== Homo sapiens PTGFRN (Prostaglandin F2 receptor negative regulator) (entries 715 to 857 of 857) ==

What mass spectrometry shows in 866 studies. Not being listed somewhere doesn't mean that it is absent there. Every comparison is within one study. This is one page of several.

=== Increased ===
  retinoic acid in 3% FBS for 6 days vs undifferentiated — human SH-SY5Y neuroblastoma cells — 1.9× (n=3)
  differentiation for 10 days vs undifferentiated, wild type — human SH-SY5Y neuroblastoma cells — 2× (n=3)
  leiomyosarcoma vs undifferentiated pleomorphic sarcoma — formalin-fixed paraffin-embedded soft tissue sarcoma tumours from patients — 1.6× (n=10)
  2% DMSO vs N2B27 medium without DMSO — human naive pluripotent stem cells differentiated in 2D culture toward trophectoderm — 2.4×
  CPSF6 knockdown vs non-silencing control, both at 37 °C — human U-2 OS osteosarcoma cells — 2.3× (n=4)
  CPSF6 knockdown vs non-silencing control, both at 32 °C — human U-2 OS osteosarcoma cells — 1.6× (n=4)
  CPSF6 knockdown vs non-silencing control, both at 39 °C — human U-2 OS osteosarcoma cells — 2.6× (n=4)

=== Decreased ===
  22Rv1 prostate cancer cells vs benign RWPE-1 cells, both in MEM — human 22Rv1 prostate cancer cells vs human RWPE-1 benign prostate epithelial cells — 3.8× (n=3)
  CR-1-31-B (10 nM, 36 h) vs DMSO — human A375 melanoma cells — 2.8× (n=4)
  CR-1-31-B (10 nM, 36 h) vs DMSO — BRAF-inhibitor-resistant human A375R melanoma cells selected with PLX4032 — 2× (n=4)
  BRAF-inhibitor-resistant A375R vs parental A375, both DMSO-treated — BRAF-inhibitor-resistant human A375R melanoma cells selected with PLX4032 vs human A375 melanoma cells — 1.8× (n=4)
  adrenocortical tumour vs normal adrenal tissue — adrenal gland tissue from children — 1.6× (n=32)
  LPS (24 h) vs untreated — differentiated polarized monolayers of human ARPE-19 cells — 1.4× (n=3)
  ulcerative colitis affected area vs control — ascending colon biopsies from pediatric patients — 4× (n=30)
  IFN-gamma vs untreated — concentrated conditioned medium of human bone marrow-derived multipotent stromal cells cultured in serum-free medium — 1.8× (n=4)
  CHIR99021 plus IFN-gamma vs untreated — concentrated conditioned medium of human bone marrow-derived multipotent stromal cells cultured in serum-free medium — 1.6× (n=4)
  prototypic OROV BeAn infection vs mock — brain organoids derived from human induced pluripotent stem cells — 1.7× (n=3)
  BT-549 triple-negative breast cancer cells vs non-tumorigenic MCF-10A cells — human BT-549 breast cancer cells vs human MCF-10A breast epithelial cells — 17× (n=9)
  colon tumour vs non-tumour mucosa — extracellular vesicles isolated from the interstitium of human colon tissue — 1.5× (n=10)
  primary colorectal cancer tumour vs normal colon tissue — formalin-fixed paraffin-embedded tissue from colorectal cancer patients — 2.5× (n=16)
  colorectal cancer tumor vs adjacent normal tissue — colon tissue from colorectal cancer patients — 1.8× (n=45)
  colorectal adenocarcinoma vs matched benign colonic mucosa — colorectal adenocarcinoma tissue of colorectal cancer patients vs colonic mucosa of colorectal cancer patients — 2× (n=15)
  L37AY40A mutant anastellin (30 µM, 24 h) vs untreated — conditioned basal media from primary human coronary artery smooth muscle cells — 1.6× (n=3)
  Torin plus ATR inhibitor vs Torin alone — cultured human cells (FamC set) — 1.3× (n=4)
  rosiglitazone vs solvent control — adipocytes differentiated in culture from stromal vascular fraction cells of human subcutaneous adipose tissue — 1.5× (n=7)
  toxic epidermal necrolysis vs healthy skin — pan-cytokeratin-positive keratinocytes laser-microdissected from FFPE skin biopsies of people — 1.8× (n=5)
  neoplastic parenchyma vs histologically healthy acinar parenchyma — microdissected parenchymal regions of pancreas from pancreatic ductal adenocarcinoma patients — 2.2× (n=9)
  invasive carcinoma vs FOXJ1-negative epithelium — laser-microdissected epithelial cells from human fallopian tube lesions and high-grade serous carcinoma — 2× (n=6)
  5 µM FRB44 vs untreated — patient-derived GNS166 glioma stem cells cultured as adherent neural stem cell cultures — 1.9× (n=4)
  5 µM FRB56 vs untreated — patient-derived GNS166 glioma stem cells cultured as adherent neural stem cell cultures — 2.2× (n=4)
  CSC-enriched spheroids in serum-free 3D culture vs adherent parental cells in serum-containing medium — human HCT116 colorectal cancer cells — 2.5× (n=3)
  BI03058451 (1 µM, 24 h) vs DMSO — human HEK293 cells — 1.4× (n=3)
  cycloheximide (100 µg/ml, 24 h) vs DMSO — human HEK293 cells — 1.4× (n=3)
  CC-885 (1 µM, 24 h) vs DMSO — human HEK293 cells — 1.4× (n=3)
  hypoxia (1% O2, 1 week) vs normoxia (21% O2) — human HEK293 wild-type cells — 1.8× (n=3)
  TSPAN2 overexpression vs CD63 overexpression — extracellular vesicles from human HEK-293T cells — 1.8× (n=3)
  HCMV infection (72 h) vs mock, in wild-type cells — human HFF-1 foreskin fibroblasts — 1.5× (n=4)
  HCMV infection (72 h) vs mock, in ZAP knockout cells — human HFF-1 foreskin fibroblasts — 1.5× (n=4)
  Torin2 (24 h) vs DMSO — human HMC3 microglial cells — 2× (n=3)
  PLD3 knockout vs wild type — human HMC3 microglia cells — 2.2× (n=3)
  NCGC-6782 (1 µM, 24 h) vs DMSO — human HT-1080 cells — 1.6× (n=4)
  dengue virus 2 infection vs mock, in empty-vector control cells — human Huh7.5 hepatoma cells transduced with lentivirus — 2.9× (n=5)
  replicative senescent vs proliferative — NP-40-soluble fraction of human IMR90 lung fibroblasts — quantified only in Proliferative (n=4)
  replicative senescent vs proliferative, both ATP-supplemented — NP-40-soluble fraction of human IMR90 lung fibroblasts — quantified only in Proliferative ATP (n=4)
  DMAG-17 (3 days) vs untreated — proliferative early-passage human IMR90 lung fibroblasts — quantified only in untreated (n=3)
  iPSC 201B7 vs parental dermal fibroblasts — human induced pluripotent stem cells 201B7 vs human dermal fibroblasts HDF1388 in culture — 7.3× (n=3)
  lesional vs non-lesional skin of psoriasis patients — laser-microdissected inner epidermis (excluding stratum corneum) of human skin biopsies — 1.6× (n=8)
  JC polyomavirus infection (day 14) vs mock infection — small extracellular vesicles from the supernatant of human iPSC-derived astrocytes — 1.8× (n=4)
  JC polyomavirus infection (day 21) vs mock infection — small extracellular vesicles from the supernatant of human iPSC-derived astrocytes — 1.8× (n=4)
  day 4 of differentiation vs day 0 iPSCs — human Ff-I01 iPSCs differentiated into hepatocyte-like cells in 2D culture — 1.8× (n=2)
  apical-out suspension culture vs Matrigel culture, both in differentiation medium for 6 days — human jejunal enteroids derived from adult stem cells — 2.2× (n=4)
  pitavastatin plus GGPP vs pitavastatin alone, in BRAF-inhibitor resistant cells — human K029A melanoma cells — 1.5× (n=3)
  CDS2 knockout vs control sgRNA — human K562 leukemia cells — 1.8× (n=4)
  10 nM R1881 vs ethanol vehicle — human LNCaP cells grown in charcoal-stripped serum medium — 2.3× (n=3)
  compound T (48 h) vs DMSO — human LNCaP cells — 1.6× (n=3)
  lung adenocarcinoma vs squamous cell carcinoma — formalin-fixed paraffin-embedded non-small cell lung cancer tissue — 1.5× (n=14)
  TGF-β1 (10 days) vs untreated — human MCF10A cells — 1.6× (n=2)
  MDA-MB-231 triple-negative breast cancer cells vs non-tumorigenic MCF-10A cells — human MDA-MB-231 breast cancer cells vs human MCF-10A breast epithelial cells — 17× (n=9)
  100 nM crenolanib vs DMSO control — extracellular vesicles secreted by human MOLM-14 acute myeloid leukemia cells — 1.4× (n=3)
  interferon gamma (M1 polarisation) vs M-CSF-only control — surface proteins of human monocyte-derived macrophages differentiated in culture from CD14+ blood monocytes — 5.9× (n=2)
  M1 polarization (LPS + IFN-gamma) vs M2 polarization (IL-4 + IL-13) — in vitro polarized macrophages derived from blood monocytes of healthy donors — quantified only in M2 macrophages (n=3)
  IGF1 supplementation vs none, day 3 of differentiation — primary human myotubes differentiated in culture from skeletal muscle myoblasts in serum-free medium — 2× (n=4)
  IGF1 supplementation vs none, day 5 of differentiation — primary human myotubes differentiated in culture from skeletal muscle myoblasts in serum-free medium — 2.7× (n=4)
  IGF1 supplementation vs none, day 7 of differentiation — primary human myotubes differentiated in culture from skeletal muscle myoblasts in serum-free medium — 2.1× (n=4)
  IGF1 supplementation vs none, day 8 of differentiation — primary human myotubes differentiated in culture from skeletal muscle myoblasts in serum-free medium — 1.9× (n=4); this study has 2 more such comparisons
  acinar cell carcinoma vs normal — formalin-fixed paraffin-embedded pancreas tissue from people — 1.7× (n=9)
  pancreatoblastoma vs normal — formalin-fixed paraffin-embedded pancreas tissue from people — 2.2× (n=9)
  pancreatic ductal adenocarcinoma vs normal — formalin-fixed paraffin-embedded pancreas tissue from people — 3.1× (n=9)
  12 h after enzymatic dissociation vs undissociated monolayer — human induced pluripotent stem cell-derived retinal pigment epithelium monolayers — 2.2× (n=3)
  48 h after enzymatic dissociation vs undissociated monolayer — human induced pluripotent stem cell-derived retinal pigment epithelium monolayers — 2× (n=3)
  differentiated vs undifferentiated, wild type — human SH-SY5Y neuroblastoma cells — 1.9× (n=3)
  VZV infection (48 h) vs uninfected — human SK-N-BE2 neuroblastoma cells — 1.5× (n=12)
  temozolomide for 21 days vs untreated — human U251 glioblastoma cells under continuous temozolomide treatment — 1.6× (n=5)
  laminar shear stress vs static — human umbilical vein endothelial cells (HUVEC) cultured under flow or static conditions — 1.9× (n=4)
  oscillatory shear stress vs static — human umbilical vein endothelial cells (HUVEC) cultured under flow or static conditions — 1.5× (n=4)
  aging vs control — human WI-38 fibroblast cells — 6.8×

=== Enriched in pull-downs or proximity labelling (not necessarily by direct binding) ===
  FLAG-SPSB1 pull-down vs empty vector pull-down — anti-FLAG pull-downs from human 293FT cells — quantified only in SPSB1 bait (n=4)
  extracellular vesicles vs conditioned medium — extracellular vesicles from primary human adipose-derived stem/stromal cells cultured in serum-free medium vs conditioned medium of primary human adipose-derived stem/stromal cells cultured in serum-free medium — quantified only in ASC vesicles (n=3)
  2E7 antibody pull-down vs control IgG pull-down, both with in situ crosslinking — antibody pull-downs from live cultured human cells — quantified only in 2E7 crosslinked (n=2)
  furan-biotin BF with NBS oxidation vs DMSO only — avidin pull-downs from cultured human epithelial cells surface-labelled on ice — quantified only in BF + NBS (n=3)
  furan-biotin BF6 with NBS oxidation vs DMSO only — avidin pull-downs from cultured human epithelial cells surface-labelled on ice — quantified only in BF6 + NBS (n=3)
  extracellular vesicles vs conditioned medium — extracellular vesicles from primary human dermal fibroblasts cultured in serum-free medium vs conditioned medium of primary human dermal fibroblasts cultured in serum-free medium — quantified only in DF vesicles (n=3)
  GlcNAz labeling vs no GlcNAz — GlcNAz click-chemistry pull-downs from human HEK293T cells — 7.2× (n=3)
  biotinylated glycoproteins vs non-biotinylated background, parental cells — cell surface of human 293T cells — 2700× (n=4)
  biotinylated glycoproteins vs non-biotinylated background, TECPR2 mutant cells — cell surface of human 293T cells — 1200× (n=4)
  with hydroxylamine vs without hydroxylamine — acyl-biotin exchange pull-downs from human HEK293T cells — 5.5× (n=2)
  alk-16 labelling vs DMSO, both hydroxylamine eluted — click chemistry streptavidin pull-downs (hydroxylamine eluted) from human HEK293T cells — quantified only in alk-16 (n=3)
  GFP-TSPN6 pull-down vs GFP alone — anti-GFP pull-downs from human MCF-7 cells overexpressing GFP-tagged proteins vs anti-GFP pull-downs from human MCF-7 cells overexpressing GFP — quantified only in GFP-TSPN6 (n=4)
  TLR7 probe vs IgG control — streptavidin pull-downs of cell-surface proximity-labelled human MEL562 melanoma cells — 30× (n=3)
  galectin-9 IP vs isotype IgG IP — anti-galectin-9 immunoprecipitates from human monocyte-derived dendritic cells vs anti-IgG isotype control immunoprecipitates from human monocyte-derived dendritic cells — quantified only in Gal9 IP (n=3)
  endocytosed biotinylated capture vs control capture, hypoxia — streptavidin pull-downs from patient-derived glioblastoma culture U3047MG — 71× (n=3)
  surface-biotinylated capture vs control capture, hypoxia — streptavidin pull-downs from patient-derived glioblastoma culture U3017MG — 16× (n=3)
  endocytosed biotinylated capture vs control capture, hypoxia — streptavidin pull-downs from patient-derived glioblastoma culture U3017MG — 34× (n=3)
  biotin-labelled surface pull-down vs no-biotin control — surface-biotinylated proteins from human U-87 MG glioblastoma cells — quantified only in U87 biotin (n=3)
  surface-biotinylated capture vs control capture, normoxia — streptavidin pull-downs from human U87MG glioma cells — 88× (n=3)
  surface-biotinylated capture vs control capture, hypoxia — streptavidin pull-downs from human U87MG glioma cells — 69× (n=3)
  endocytosed biotinylated capture vs control capture, normoxia — streptavidin pull-downs from human U87MG glioma cells — 510× (n=3)
  endocytosed biotinylated capture vs control capture, hypoxia — streptavidin pull-downs from human U87MG glioma cells — 630× (n=3)

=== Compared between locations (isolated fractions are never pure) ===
  density fraction 4 (endo-lysosomal-enriched EVs) vs fraction 1 (plasma membrane-enriched EVs) — extracellular vesicles isolated by density gradient from postmortem brain tissue of individuals with Alzheimer's disease — 1.9× higher (n=8)
  immune-enriched vs tumor-enriched cellular neighborhood — archival FFPE triple-negative breast cancer tissue, laser-microdissected cellular neighborhoods — 2.2× lower (n=4)
  P2 subpopulation vs unfractionated bulk sEVs — Homo sapiens cardiac progenitor cells extracellular vesicles — 2.4× higher (n=4)
  P3 subpopulation vs unfractionated bulk sEVs — Homo sapiens cardiac progenitor cells extracellular vesicles — 1.8× lower (n=4)
  P3 vs P2 subpopulation — small extracellular vesicles from human cardiac progenitor cell cultures, SEC-separated — 4.6× lower (n=4)
  isolated cerebral vessels vs bulk cortical tissue — cortical brain tissue of healthy adult humans — 2.7× lower (n=4)
  cultured fibroblasts vs cultured keratinocytes — Homo sapiens — quantified only in keratinocytes (n=5)
  exomeres vs extracellular vesicle pellet, 2D culture — conditioned medium of human DiFi colorectal cancer cells — 10× lower (n=3)
  supermeres vs extracellular vesicle pellet, 2D culture — conditioned medium of human DiFi colorectal cancer cells — quantified only in EV pellet 2D (n=3)
  exomeres vs extracellular vesicle pellet, 3D culture — conditioned medium of human DiFi colorectal cancer cells — 12× lower (n=3)
  supermeres vs extracellular vesicle pellet, 3D culture — conditioned medium of human DiFi colorectal cancer cells — quantified only in EV pellet 3D (n=3)
  non-vesicular fraction vs small EVs — conditioned medium of human DiFi colorectal cancer cells grown in a 3D hollow-fiber bioreactor — quantified only in Small EVs (n=4)
  embryonic stem cells vs foreskin fibroblasts — Homo sapiens — quantified only in Fibroblasts (n=3)
  epithelium overlying fibroblastic foci vs IPF alveoli — laser-capture microdissected formalin-fixed lung tissue from humans — 3× higher (n=11)
  fibroblastic focus vs adjacent alveoli — Homo sapiens — 7× higher (n=6)
  fibroblastic foci vs IPF alveoli — laser-capture microdissected formalin-fixed lung tissue from humans — 5.2× higher (n=12)
  foreskin fibroblasts vs H9 embryonic stem cells — Homo sapiens — 1.6× higher (n=3)
  plasma membrane vs crude membrane in HBMEC/ciB cells — Homo sapiens HBMEC/ciB cells — 1.7× higher (n=3)
  HBMEC/ciB vs hCMEC/D3 plasma membrane — Homo sapiens plasma membrane — 5.6× higher (n=3)
  immortalized HCMEC/D3 cells vs primary HBMVEC — Homo sapiens — 18× lower (n=3)
  microsomes vs cell lysate — human HEK293T cells expressing cleavable epitope-tagged REEP5 — 2.1× higher (n=3)
  microsomes vs cell lysate — human HEK293T cells expressing cleavable epitope-tagged SEC61b — 1.6× higher (n=3)
  HepG2 cells vs PH5CH hepatocytes — Homo sapiens — 19× lower (n=3)
  HLE cells vs PH5CH hepatocytes — Homo sapiens — 220× lower (n=3)
  HT-29 cells vs iPSCs — Homo sapiens — 2× higher (n=3)
  hiPS cells vs HEK293 cells, both carrying inducible KRAB-dCas9 — Homo sapiens — 5.7× lower (n=3)
  KURAMOCHI vs OVSAHO cells — Homo sapiens — 3.1× higher (n=6)
  KURAMOCHI vs NIHOVCAR3 cells — Homo sapiens — 2.4× higher (n=6)
  KURAMOCHI vs CAOV3 cells — Homo sapiens — 2.5× higher (n=6)
  liver sinusoidal endothelial cells vs hepatocytes — Homo sapiens — 8.8× lower (n=3)
  MDA-MB-231 exosomes vs MCF7 exosomes — Homo sapiens extracellular vesicles — 4.3× lower (n=4)
  MoVes vs small EVs — extracellular vesicles from human MDA-MB-231 breast cancer cells — 5.7× lower (n=3)
  extracellular vesicle fraction vs soluble factor fraction — serum-free conditioned medium of human MRC5 lung fibroblasts — quantified only in EV fraction (n=5)
  nucleus vs cytosol — human neural stem cells — 1.8× higher (n=4)
  islets vs exocrine tissue, non-pregnant — Homo sapiens — 3.1× lower (n=6)
  stroma vs tumor epithelium — Homo sapiens — 3.6× higher (n=15)
  RKO cells vs iPSCs — Homo sapiens — 1.7× higher (n=3)
  RS4;11 B-ALL cells vs EBV B lymphoblastoid cells — Homo sapiens cell surface — 3× higher (n=3)
  SCC-25 cells vs HSC-6 cells — Homo sapiens — 5.8× higher (n=3)
  subacromial bursa vs supraspinatus tendon — Homo sapiens — 1.4× lower (n=7)
  small extracellular vesicles vs cell lysate — human SW480 colorectal cancer cells — quantified only in SW480 sEV (n=3)
  large extracellular vesicles vs cell lysate — human SW480 colorectal cancer cells — quantified only in SW480 lEV (n=3)
  fibroblast-like synoviocytes vs mesenchymal stromal cells — Homo sapiens — 11× higher (n=5)

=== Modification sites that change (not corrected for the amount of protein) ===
  S875 phosphorylation (Q9P2B2): 10% serum (10 min) vs untreated — human DLD-1 cells — 3.2× higher (n=4)
  S875 phosphorylation (Q9P2B2): 10% serum (10 min) vs untreated — human HaCaT cells — 2× higher (n=4)